Title: ALDH3F1 (Aldehyde dehydrogenase family 3 member F1) in Arabidopsis thaliana

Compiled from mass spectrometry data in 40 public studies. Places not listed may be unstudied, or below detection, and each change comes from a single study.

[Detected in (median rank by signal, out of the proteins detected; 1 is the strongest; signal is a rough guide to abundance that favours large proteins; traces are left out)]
leaf epidermis: no. 390 of 3700 (1 study)
leaf epidermis (Arabidopsis thaliana with Fusarium graminearum): no. 390 of 3600 (1 study)
shoot: no. 910 of 4400 (5 studies, 420 to 1500)
leaf: no. 1100 of 3100 (5 studies, 970 to 1200)
seedling: no. 1300 of 4200 (18 studies, middle half 850 to 1800)
whole plant: no. 1400 of 4600 (5 studies, 710 to 4400)
rosette: no. 1700 of 4600 (2 studies, 1400 to 2100)
root: no. 2600 of 6600 (5 studies, 1900 to 5200)

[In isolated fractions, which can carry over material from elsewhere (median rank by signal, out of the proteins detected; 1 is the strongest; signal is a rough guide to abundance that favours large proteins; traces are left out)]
inflorescence, nuclei-enriched extract: no. 360 of 3200 (1 study)
leaf, membranes: no. 620 of 2600 (1 study)
chloroplasts: no. 980 of 3700 (1 study)

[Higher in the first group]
imbibed (48 h) vs after-ripened seeds, monosomal fraction [seeds of Arabidopsis thaliana accession Col-0]: 29-fold (n=3)
imbibed (48 h) vs after-ripened seeds, monosomal fraction [seeds of Arabidopsis thaliana accession Cvi-0]: 3.8-fold (n=3)

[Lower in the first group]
Cvi-0 vs Col-0, imbibed seeds, monosomal fraction [seeds of Arabidopsis thaliana accession Cvi-0 vs seeds of Arabidopsis thaliana accession Col-0]: 2.5-fold (n=3)
Cvi-0 vs Col-0, imbibed seeds, polysomal fraction [seeds of Arabidopsis thaliana accession Cvi-0 vs seeds of Arabidopsis thaliana accession Col-0]: 5.6-fold (n=3)
var1-1 mutant vs wild type, under cold stress at 12 °C [whole Arabidopsis thaliana plants]: 2.8-fold (n=3)
carbon starvation vs control with carbon [Arabidopsis thaliana Col-0 plants]: 2.7-fold (n=4)
nitrogen starvation vs control with nitrogen [Arabidopsis thaliana Col-0 plants]: 1.7-fold (n=4)
carbon starvation vs control with carbon, in atg5 knockout [Arabidopsis thaliana plants]: 1.7-fold (n=4)
nitrogen starvation vs control with nitrogen, in atg7 knockout [Arabidopsis thaliana plants]: 2-fold (n=4)
carbon starvation vs control with carbon, in atg8 nine-gene mutant [Arabidopsis thaliana plants]: 1.8-fold (n=4)

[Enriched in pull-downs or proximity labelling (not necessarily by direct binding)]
TML-GFP pull-down vs Col-0 control pull-down [anti-GFP pull-downs from 5-day-old Arabidopsis thaliana seedlings]: 3.5-fold (n=3)